## Atp8b1 (Phospholipid-transporting ATPase IC) in Mus musculus

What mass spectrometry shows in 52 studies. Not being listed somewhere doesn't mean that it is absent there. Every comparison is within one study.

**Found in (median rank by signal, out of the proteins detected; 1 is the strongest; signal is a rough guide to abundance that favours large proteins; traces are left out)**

• colon epithelium (Mus musculus with Citrobacter rodentium) — no. 480 of 6300 (1 study)
• colon epithelial cells — no. 800 of 5800 (4 studies, 570 to 1200)
• intestinal crypts — no. 890 of 3800 (2 studies, 780 to 1000)
• gastric epithelial cells — no. 1100 of 4400 (1 study)
• intestinal villus — no. 550 of 1000 (1 study)
• proximal colon — no. 1400 of 5900 (1 study)
• ileum — no. 1400 of 6100 (1 study)
• intestinal crypt (Paneth cell-enriched) — no. 580 of 1000 (1 study)
• cortical GFP-negative cells — no. 1300 of 4700 (1 study)
• intestinal epithelial cells — no. 1600 of 7300 (1 study)
• distal colon — no. 1500 of 6000 (1 study)
• jejunum — no. 1500 of 5400 (3 studies, 1100 to 3000)
• small intestine epithelium — no. 1300 of 4200 (2 studies, 1300 to 1400)
• intestinal organoids — no. 1500 of 4600 (3 studies, 510 to 1600)
• small intestine — no. 1800 of 6000 (2 studies, 1700 to 1900)
• Paneth cells — no. 1700 of 4600 (1 study)
• colon (Mus musculus with Citrobacter rodentium) — no. 1800 of 4700 (1 study)
• Paneth cells (Mus musculus with Salmonella enterica) — no. 1700 of 4600 (1 study)
• colon — no. 2500 of 7500 (5 studies, 2400 to 3100)
• large intestine — no. 2500 of 7300 (1 study)
• pancreatic islets — no. 2800 of 8400 (3 studies, 2000 to 4600)
• intestine — no. 2900 of 6000 (4 studies, 1600 to 4600)
• sublingual gland — no. 2600 of 3900 (1 study)
• pancreas — no. 3700 of 7400 (2 studies, 3200 to 4100)
• MIN6 cells — no. 4000 of 8300 (1 study)
• stomach — no. 3800 of 7700 (3 studies, 2800 to 5000)
• kidney glomerulus — no. 4300 of 8800 (1 study)
• liver — no. 4000 of 7900 (9 studies, middle half 3300 to 4800)
• hepatocytes — no. 4700 of 7700 (2 studies)
• glomeruli — no. 5500 of 9700 (1 study)

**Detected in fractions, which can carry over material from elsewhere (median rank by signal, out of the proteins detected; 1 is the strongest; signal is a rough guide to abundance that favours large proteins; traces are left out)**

• intestine, integral membranes — no. 84 of 1900 (1 study)
• intestinal organoids, mitochondria — no. 720 of 2700 (1 study)

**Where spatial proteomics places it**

• plasma membrane — liver

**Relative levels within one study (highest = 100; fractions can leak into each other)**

• small intestine 100, large intestine 75, stomach 68, lung 24